# Oryza sativa OJ1559_F09.109, Small ribosomal subunit protein uS8c [A3BHP2]

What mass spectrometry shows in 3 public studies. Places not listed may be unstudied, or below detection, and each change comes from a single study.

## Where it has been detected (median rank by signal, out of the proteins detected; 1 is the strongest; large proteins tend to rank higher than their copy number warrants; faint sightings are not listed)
seedling: no. 440 of 4200 (1 study)
seed: no. 630 of 6000 (1 study)
leaf: no. 2600 of 9100 (2 studies, 1800 to 3500)

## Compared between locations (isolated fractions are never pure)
Oryza sativa | seed vs leaf | 9.1x higher (n=3)